**Proteome of kidney from PBS-injected control C57BL/6 mice (rows 1–272 of 5999)**

Ten-week-old male C57BL/6 mice were fasted overnight and then given an intraperitoneal injection of PBS. Their kidneys were collected six hours later as the untreated reference for a study of acetaminophen-induced acute kidney injury. Whole kidney tissue was ground under liquid nitrogen, lysed in urea and measured by label-free data-independent acquisition mass spectrometry.

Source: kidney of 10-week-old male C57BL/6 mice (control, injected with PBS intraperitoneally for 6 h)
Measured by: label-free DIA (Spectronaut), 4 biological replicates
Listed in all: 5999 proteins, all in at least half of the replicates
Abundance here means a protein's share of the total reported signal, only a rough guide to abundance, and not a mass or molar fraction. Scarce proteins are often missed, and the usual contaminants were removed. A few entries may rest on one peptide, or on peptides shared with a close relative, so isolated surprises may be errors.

gene	protein_id	protein_name	abundance (%)
Alb	P07724	Albumin	3.5
Hbb-b1	P02088	Hemoglobin subunit beta-1	3.3
Actb	P60710	Actin, cytoplasmic 1	2.9
Gapdh	P16858	Glyceraldehyde-3-phosphate dehydrogenase	2
Atp5f1a	Q03265	ATP synthase F(1) complex subunit alpha, mitochondrial	1.8
H4c1	P62806	Histone H4	1.6
Hba	P01942	Hemoglobin subunit alpha	1.3
Atp5f1b	P56480	ATP synthase F(1) complex catalytic subunit beta, mitochondrial	1.2
Rida	P52760	2-iminobutanoate/2-iminopropanoate deaminase	1.1
Atp1a1	Q8VDN2	Sodium/potassium-transporting ATPase subunit alpha-1	1.1
Mdh2	P08249	Malate dehydrogenase, mitochondrial	1
Aldob	Q91Y97	Fructose-bisphosphate aldolase B	0.96
Mdh1	P14152	Malate dehydrogenase, cytoplasmic	0.8
Etfb	Q9DCW4	Electron transfer flavoprotein subunit beta	0.68
Prdx5	P99029	Peroxiredoxin-5, mitochondrial	0.6
Slc27a2	O35488	Long-chain fatty acid transport protein 2	0.58
Aco2	Q99KI0	Aconitate hydratase, mitochondrial	0.57
Ldhb	P16125	L-lactate dehydrogenase B chain	0.56
Ppia	P17742	Peptidyl-prolyl cis-trans isomerase A	0.55
Ldha	P06151	L-lactate dehydrogenase A chain	0.52
Slc25a5	P51881	ADP/ATP translocase 2	0.51
Gpx1	P11352	Glutathione peroxidase 1	0.51
Acadm	P45952	Medium-chain specific acyl-CoA dehydrogenase, mitochondrial	0.45
Tpi1	P17751	Triosephosphate isomerase	0.45
Hspa8	P63017	Heat shock cognate 71 kDa protein	0.45
Atp5pd	Q9DCX2	ATP synthase peripheral stalk subunit d, mitochondrial	0.45
Atp1b1	P14094	Sodium/potassium-transporting ATPase subunit beta-1	0.43
Tubb4b	P68372	Tubulin beta-4B chain	0.42
Aldh6a1	Q9EQ20	Methylmalonate-semialdehyde/malonate-semialdehyde dehydrogenase [acylating], mitochondrial	0.39
Ubb/Ubc/Rps27a/…	P0CG49	Polyubiquitin-B	0.39
Gsta1	P13745	Glutathione S-transferase A1	0.39
Atp5f1d	Q9D3D9	ATP synthase F(1) complex subunit delta, mitochondrial	0.36
Cat	P24270	Catalase	0.35
Selenbp1	P17563	Methanethiol oxidase	0.34
Uqcrc1	Q9CZ13	Cytochrome b-c1 complex subunit 1, mitochondrial	0.34
Ehhadh	Q9DBM2	Peroxisomal bifunctional enzyme	0.33
Idh2	P54071	Isocitrate dehydrogenase [NADP], mitochondrial	0.33
Atp5f1c	Q91VR2	ATP synthase F(1) complex subunit gamma, mitochondrial	0.33
Vdac1	Q60932	Non-selective voltage-gated ion channel VDAC1	0.32
Gstm1	P10649	Glutathione S-transferase Mu 1	0.31
Rdx	P26043	Radixin	0.31
Acadl	P51174	Long-chain specific acyl-CoA dehydrogenase, mitochondrial	0.3
Hsp90ab1	P11499	Heat shock protein HSP 90-beta	0.29
Nme2	Q01768	Nucleoside diphosphate kinase B	0.29
Aldh2	P47738	Aldehyde dehydrogenase, mitochondrial	0.29
Tpm2	P58774	Tropomyosin beta chain	0.29
Ighm	P01872	Immunoglobulin heavy constant mu	0.29
Ndufa4	Q62425	Cytochrome c oxidase subunit NDUFA4	0.29
Fbp1	Q9QXD6	Fructose-1,6-bisphosphatase 1	0.28
Pc	Q05920	Pyruvate carboxylase, mitochondrial	0.28
Akr1a1	Q9JII6	Aldo-keto reductase family 1 member A1	0.27
Tuba1b/Tuba1a	P05213	Tubulin alpha-1B chain	0.27
Pkm	P52480	Pyruvate kinase PKM	0.27
Hao2	Q9NYQ2	2-Hydroxyacid oxidase 2	0.27
Acsm2	Q8K0L3	Acyl-coenzyme A synthetase ACSM2, mitochondrial	0.26
Acy3	Q91XE4	N-acyl-aromatic-L-amino acid amidohydrolase (carboxylate-forming)	0.26
Hadh	Q61425	Hydroxyacyl-coenzyme A dehydrogenase, mitochondrial	0.26
Cox7a2	P48771	Cytochrome c oxidase subunit 7A2, mitochondrial	0.26
Acaa2	Q8BWT1	3-ketoacyl-CoA thiolase, mitochondrial	0.26
Mif	P34884	Macrophage migration inhibitory factor	0.24
Idh3a	Q9D6R2	Isocitrate dehydrogenase [NAD] subunit alpha, mitochondrial	0.24
Hnrnpa2b1	O88569	Heterogeneous nuclear ribonucleoproteins A2/B1	0.24
Pck1	Q9Z2V4	Phosphoenolpyruvate carboxykinase, cytosolic [GTP]	0.24
Suclg2	Q9Z2I8	Succinate--CoA ligase [GDP-forming] subunit beta, mitochondrial	0.24
Txn	P10639	Thioredoxin	0.23
Keg1	Q9DCY0	Glycine N-acyltransferase-like protein Keg1	0.23
Abhd14b	Q8VCR7	Putative protein-lysine deacylase ABHD14B	0.23
Cycs	P62897	Cytochrome c, somatic	0.23
Cox6b1	P56391	Cytochrome c oxidase subunit 6B1	0.23
Sdha	Q8K2B3	Succinate dehydrogenase [ubiquinone] flavoprotein subunit, mitochondrial	0.23
Apoa1	Q00623	Apolipoprotein A-I	0.23
Glud1	P26443	Glutamate dehydrogenase 1, mitochondrial	0.22
Tpm3	P21107	Tropomyosin alpha-3 chain	0.22
Rack1	P68040	Small ribosomal subunit protein RACK1	0.22
Ass1	P16460	Argininosuccinate synthase	0.22
Hspa9	P38647	Stress-70 protein, mitochondrial	0.22
Nherf1	P70441	Na(+)/H(+) exchange regulatory cofactor NHE-RF1	0.22
Idh1	O88844	Isocitrate dehydrogenase [NADP] cytoplasmic	0.22
Eef1a1	P10126	Elongation factor 1-alpha 1	0.21
Lrp2	A2ARV4	Low-density lipoprotein receptor-related protein 2	0.21
Aldoa	P05064	Fructose-bisphosphate aldolase A	0.21
Atp5mf	P56135	ATP synthase F(0) complex subunit f, mitochondrial	0.21
Ivd	Q9JHI5	Isovaleryl-CoA dehydrogenase, mitochondrial	0.21
Prdx1	P35700	Peroxiredoxin-1	0.21
Ggt1	Q60928	Glutathione hydrolase 1 proenzyme	0.2
Pgk1	P09411	Phosphoglycerate kinase 1	0.2
Hspd1	P63038	60 kDa heat shock protein, mitochondrial	0.2
Acot1	O55137	Acyl-coenzyme A thioesterase 1	0.19
Etfa	Q99LC5	Electron transfer flavoprotein subunit alpha, mitochondrial	0.19
Sult1d1	Q3UZZ6	Sulfotransferase 1 family member D1	0.19
Prdx6	O08709	Peroxiredoxin-6	0.19
Vil1	Q62468	Villin-1	0.19
Tf	Q921I1	Serotransferrin	0.18
Fah	P35505	Fumarylacetoacetase	0.18
Mep1a	P28825	Meprin A subunit alpha	0.18
Anxa5	P48036	Annexin A5	0.18
Gm2a	Q60648	Ganglioside GM2 activator	0.17
Serpina1a	P07758	Alpha-1-antitrypsin 1-1	0.17
Glyat	Q91XE0	Glycine N-acyltransferase	0.17
Decr1	Q9CQ62	2,4-dienoyl-CoA reductase [(3E)-enoyl-CoA-producing], mitochondrial	0.17
Atp5po	Q9DB20	ATP synthase peripheral stalk subunit OSCP, mitochondrial	0.16
Ahcy	P50247	Adenosylhomocysteinase	0.16
Calb1	P12658	Calbindin	0.16
Tufm	Q8BFR5	Elongation factor Tu, mitochondrial	0.16
Aadat	Q9WVM8	Kynurenine/alpha-aminoadipate aminotransferase, mitochondrial	0.16
Sdhb	Q9CQA3	Succinate dehydrogenase [ubiquinone] iron-sulfur subunit, mitochondrial	0.16
Cltc	Q68FD5	Clathrin heavy chain 1	0.16
Echs1	Q8BH95	Enoyl-CoA hydratase, mitochondrial	0.16
Gpx3	P46412	Glutathione peroxidase 3	0.16
Ywhae	P62259	14-3-3 protein epsilon	0.16
Tagln2	Q9WVA4	Transgelin-2	0.16
Sord	Q64442	Sorbitol dehydrogenase	0.15
Pipox	Q9D826	Peroxisomal sarcosine oxidase	0.15
Vdac2	Q60930	Non-selective voltage-gated ion channel VDAC2	0.15
H1-2/H1-3	P15864	Histone H1.2	0.15
H1-4	P43274	Histone H1.4	0.15
Ndrg1	Q62433	Protein NDRG1	0.14
Mep1b	Q61847	Meprin A subunit beta	0.14
Uqcrb	Q9D855	Cytochrome b-c1 complex subunit 7	0.14
Eno1	P17182	Alpha-enolase	0.14
Aldh1l1	Q8R0Y6	Cytosolic 10-formyltetrahydrofolate dehydrogenase	0.14
Slc25a4	P48962	ADP/ATP translocase 1	0.14
Dld	O08749	Dihydrolipoyl dehydrogenase, mitochondrial	0.14
Pdzk1	Q9JIL4	Na(+)/H(+) exchange regulatory cofactor NHE-RF3	0.14
Ndufa13	Q9ERS2	NADH dehydrogenase [ubiquinone] 1 alpha subcomplex subunit 13	0.14
Actn4	P57780	Alpha-actinin-4	0.14
Pzp	Q61838	Pregnancy zone protein	0.13
Aldh9a1	Q9JLJ2	4-trimethylaminobutyraldehyde dehydrogenase	0.13
Atp6v1g1	Q9CR51	V-type proton ATPase subunit G 1	0.13
Atp5pb	Q9CQQ7	ATP synthase peripheral stalk subunit b, mitochondrial	0.13
Suclg1	Q9WUM5	Succinate--CoA ligase [ADP/GDP-forming] subunit alpha, mitochondrial	0.13
Cox5b	P19536	Cytochrome c oxidase subunit 5B, mitochondrial	0.13
Cdh16	O88338	Cadherin-16	0.13
Ogdh	Q60597	2-oxoglutarate dehydrogenase complex component E1	0.13
Ndufs1	Q91VD9	NADH-ubiquinone oxidoreductase 75 kDa subunit, mitochondrial	0.13
Hsd17b4	P51660	Peroxisomal multifunctional enzyme type 2	0.13
Pdhb	Q9D051	Pyruvate dehydrogenase E1 component subunit beta, mitochondrial	0.13
Lcp1	Q61233	Plastin-2	0.13
Cryz	P47199	Quinone oxidoreductase	0.13
Sucla2	Q9Z2I9	Succinate--CoA ligase [ADP-forming] subunit beta, mitochondrial	0.13
Gpd1	P13707	Glycerol-3-phosphate dehydrogenase [NAD(+)], cytoplasmic	0.13
Ndufb3	Q9CQZ6	NADH dehydrogenase [ubiquinone] 1 beta subcomplex subunit 3	0.12
Ywhag	P61982	14-3-3 protein gamma	0.12
H2bc7/H2bc14/H2bc3/…	P10853	Histone H2B type 1-F/J/L	0.12
Ndufa10	Q99LC3	NADH dehydrogenase [ubiquinone] 1 alpha subcomplex subunit 10, mitochondrial	0.12
Cs	Q9CZU6	Citrate synthase, mitochondrial	0.12
Akr1b1	P45376	Aldo-keto reductase family 1 member B1	0.12
Grhpr	Q91Z53	Glyoxylate reductase/hydroxypyruvate reductase	0.12
Ndufa8	Q9DCJ5	NADH dehydrogenase [ubiquinone] 1 alpha subcomplex subunit 8	0.12
Akr1c21	Q91WR5	Aldo-keto reductase family 1 member C21	0.12
Pdha2	P35487	Pyruvate dehydrogenase E1 component subunit alpha, testis-specific form, mitochondrial	0.12
Scp2	P32020	Sterol carrier protein 2	0.11
Ndufv1	Q91YT0	NADH dehydrogenase [ubiquinone] flavoprotein 1, mitochondrial	0.11
Hint1	P70349	Adenosine 5'-monophosphoramidase HINT1	0.11
Bdh2	Q8JZV9	Dehydrogenase/reductase SDR family member 6	0.11
Phb1	P67778	Prohibitin 1	0.11
Ndufs3	Q9DCT2	NADH dehydrogenase [ubiquinone] iron-sulfur protein 3, mitochondrial	0.11
Cryl1	Q99KP3	Lambda-crystallin homolog	0.11
Bdh1	Q80XN0	D-beta-hydroxybutyrate dehydrogenase, mitochondrial	0.11
Ndufb5	Q9CQH3	NADH dehydrogenase [ubiquinone] 1 beta subcomplex subunit 5, mitochondrial	0.11
Pgam1	Q9DBJ1	Phosphoglycerate mutase 1	0.11
Fkbp11	Q9D1M7	Peptidyl-prolyl cis-trans isomerase FKBP11	0.11
Eif5a/Eif5a2	P63242	Eukaryotic translation initiation factor 5A-1	0.11
Rab11b	P46638	Ras-related protein Rab-11B	0.11
Acy1	Q99JW2	Aminoacylase-1	0.11
Hspe1	Q64433	10 kDa heat shock protein, mitochondrial	0.11
Gnb2	P62880	Guanine nucleotide-binding protein G(I)/G(S)/G(T) subunit beta-2	0.11
H1-0	P10922	Histone H1.0	0.11
Vcp	Q01853	Transitional endoplasmic reticulum ATPase	0.11
Uqcrc2	Q9DB77	Cytochrome b-c1 complex subunit 2, mitochondrial	0.11
Myh9	Q8VDD5	Myosin-9	0.1
Hnrnpk	P61979	Heterogeneous nuclear ribonucleoprotein K	0.1
Bphl	Q8R164	Serine hydrolase BPHL	0.1
Cth	Q8VCN5	Cystathionine gamma-lyase	0.1
Atp6v1b1	Q91YH6	V-type proton ATPase subunit B, kidney isoform	0.1
Anpep	P97449	Aminopeptidase N	0.1
Phb2	O35129	Prohibitin-2	0.1
Immt	Q8CAQ8	MICOS complex subunit Mic60	0.1
Rab5c	P35278	Ras-related protein Rab-5C	0.1
Hadha	Q8BMS1	Trifunctional enzyme subunit alpha, mitochondrial	0.1
Vim	P20152	Vimentin	0.1
Pcca	Q91ZA3	Propionyl-CoA carboxylase alpha chain, mitochondrial	0.1
Pdia3	P27773	Protein disulfide-isomerase A3	0.1
Hspg2	Q05793	Basement membrane-specific heparan sulfate proteoglycan core protein	0.1
Cda	P56389	Cytidine deaminase	0.099
Acat1	Q8QZT1	Acetyl-CoA acetyltransferase, mitochondrial	0.099
Dlst	Q9D2G2	Dihydrolipoyllysine-residue succinyltransferase component of 2-oxoglutarate dehydrogenase complex, mitochondrial	0.098
Fh	P97807	Fumarate hydratase, mitochondrial	0.098
Cox6a1	P43024	Cytochrome c oxidase subunit 6A1, mitochondrial	0.098
Sardh	Q99LB7	Sarcosine dehydrogenase, mitochondrial	0.097
Rpl18	P35980	Large ribosomal subunit protein eL18	0.095
Acta2	P62737	Actin, aortic smooth muscle	0.094
Pdha1	P35486	Pyruvate dehydrogenase E1 component subunit alpha, somatic form, mitochondrial	0.093
Acadvl	P50544	Very long-chain specific acyl-CoA dehydrogenase, mitochondrial	0.093
Gstm2	P15626	Glutathione S-transferase Mu 2	0.093
Atp5me	Q06185	ATP synthase F(0) complex subunit e, mitochondrial	0.092
Hgd	O09173	Homogentisate 1,2-dioxygenase	0.091
Arf4	P61750	ADP-ribosylation factor 4	0.091
Tuba4a	P68368	Tubulin alpha-4A chain	0.091
Q91V76	Q91V76	Ester hydrolase C11orf54 homolog	0.091
Acads	Q07417	Short-chain specific acyl-CoA dehydrogenase, mitochondrial	0.09
Atp6v1a	P50516	V-type proton ATPase catalytic subunit A	0.089
Cox7c	P17665	Cytochrome c oxidase subunit 7C, mitochondrial	0.089
Got2	P05202	Aspartate aminotransferase, mitochondrial	0.088
Dpep1	P31428	Dipeptidase 1	0.088
Hpx	Q91X72	Hemopexin	0.088
Eef2	P58252	Elongation factor 2	0.087
Atp5mj	P56379	ATP synthase F(0) complex subunit j, mitochondrial	0.087
Anxa2	P07356	Annexin A2	0.087
Slc25a3	Q8VEM8	Solute carrier family 25 member 3	0.087
Pebp1	P70296	Phosphatidylethanolamine-binding protein 1	0.087
Hsp90b1	P08113	Endoplasmin	0.087
H2az1/H2az2	P0C0S6	Histone H2A.Z	0.086
Esd	Q9R0P3	S-formylglutathione hydrolase	0.086
Msn	P26041	Moesin	0.086
Acss1	Q99NB1	Acetyl-coenzyme A synthetase 2-like, mitochondrial	0.086
Vill	Q91YD6	Villin-like protein	0.085
Sod1	P08228	Superoxide dismutase [Cu-Zn]	0.085
Acox1	Q9R0H0	Peroxisomal acyl-coenzyme A oxidase 1	0.084
Acsl1	P41216	Long-chain-fatty-acid--CoA ligase 1	0.084
Acot13	Q9CQR4	Acyl-coenzyme A thioesterase 13	0.084
Hspa5	P20029	Endoplasmic reticulum chaperone BiP	0.084
Prdx2	Q61171	Peroxiredoxin-2	0.084
Oat	P29758	Ornithine aminotransferase, mitochondrial	0.083
Ugt1a9	Q62452	UDP-glucuronosyltransferase 1A9	0.083
Lactb2	Q99KR3	Endoribonuclease LACTB2	0.082
Ndufs2	Q91WD5	NADH dehydrogenase [ubiquinone] iron-sulfur protein 2, mitochondrial	0.081
Nudt19	P11930	Acyl-coenzyme A diphosphatase NUDT19	0.081
Atp6v1b2	P62814	V-type proton ATPase subunit B, brain isoform	0.081
Rps18	P62270	Small ribosomal subunit protein uS13	0.08
Clic1	Q9Z1Q5	Chloride intracellular channel protein 1	0.079
Aqp1	Q02013	Aquaporin-1	0.079
Gk	Q64516	Glycerol kinase	0.079
Hadhb	Q99JY0	Trifunctional enzyme subunit beta, mitochondrial	0.079
Pecr	Q99MZ7	Peroxisomal trans-2-enoyl-CoA reductase	0.078
Rhoa	Q9QUI0	Transforming protein RhoA	0.078
Acox2	Q9QXD1	Peroxisomal acyl-coenzyme A oxidase 2	0.077
Cyb5b	Q9CQX2	Cytochrome b5 type B	0.077
Ddt	O35215	D-dopachrome decarboxylase	0.077
Mme	Q61391	Neprilysin	0.077
Gsn	P13020	Gelsolin	0.077
Lap3	Q9CPY7	Cytosol aminopeptidase	0.076
Gstm5	P48774	Glutathione S-transferase Mu 5	0.076
Pter	Q60866	N-acetyltaurine hydrolase	0.075
Cyp4a14	O35728	Cytochrome P450 4A14	0.075
Etfdh	Q921G7	Electron transfer flavoprotein-ubiquinone oxidoreductase, mitochondrial	0.075
Myl12b	Q3THE2	Myosin regulatory light chain 12B	0.074
Slc12a1	P55014	Solute carrier family 12 member 1	0.073
Calr	P14211	Calreticulin	0.072
Eif4a1	P60843	Eukaryotic initiation factor 4A-I	0.072
Sdhd	Q9CXV1	Succinate dehydrogenase [ubiquinone] cytochrome b small subunit, mitochondrial	0.072
Kyat3	Q71RI9	Kynurenine--oxoglutarate transaminase 3	0.072
Ndufa3	Q9CQ91	NADH dehydrogenase [ubiquinone] 1 alpha subcomplex subunit 3	0.071
Aldh4a1	Q8CHT0	Delta-1-pyrroline-5-carboxylate dehydrogenase, mitochondrial	0.071
Chdh	Q8BJ64	Choline dehydrogenase, mitochondrial	0.071
Ndufs7	Q9DC70	NADH dehydrogenase [ubiquinone] iron-sulfur protein 7, mitochondrial	0.071
Cfl2	P45591	Cofilin-2	0.07
Ddx17	Q501J6	Probable ATP-dependent RNA helicase DDX17	0.07
Oxct1	Q9D0K2	Succinyl-CoA:3-ketoacid coenzyme A transferase 1, mitochondrial	0.07
Ywhab	Q9CQV8	14-3-3 protein beta/alpha	0.07
Ace	P09470	Angiotensin-converting enzyme	0.07
Gdi2	Q61598	Rab GDP dissociation inhibitor beta	0.07
Prdx3	P20108	Thioredoxin-dependent peroxide reductase, mitochondrial	0.07
Slc23a1	Q9Z2J0	Solute carrier family 23 member 1	0.07
Pfn1	P62962	Profilin-1	0.07
Sptan1	P16546	Spectrin alpha chain, non-erythrocytic 1	0.07
Rtn3	Q9ES97	Reticulon-3	0.07
Aco1	P28271	Cytoplasmic aconitate hydratase	0.07
Mccc1	Q99MR8	Methylcrotonoyl-CoA carboxylase subunit alpha, mitochondrial	0.07
Ndufs8	Q8K3J1	NADH dehydrogenase [ubiquinone] iron-sulfur protein 8, mitochondrial	0.069
Ak3	Q9WTP7	GTP:AMP phosphotransferase AK3, mitochondrial	0.069
Ndufv2	Q9D6J6	NADH dehydrogenase [ubiquinone] flavoprotein 2, mitochondrial	0.069

Energy metabolism (mitochondrial ATP synthase subunits, malate dehydrogenases, aconitase) is prominent, alongside the tubular Na+/K+-ATPase and proximal tubule markers such as aldolase B, fructose-1,6-bisphosphatase and the fatty acid transporter Slc27a2. Glutathione S-transferases, catalase and the peroxisomal enzyme Ehhadh also rank high, in line with the kidney's detoxifying and peroxisomal activity. Albumin and hemoglobin are among the most abundant proteins, consistent with blood and filtered plasma proteins retained in the tissue.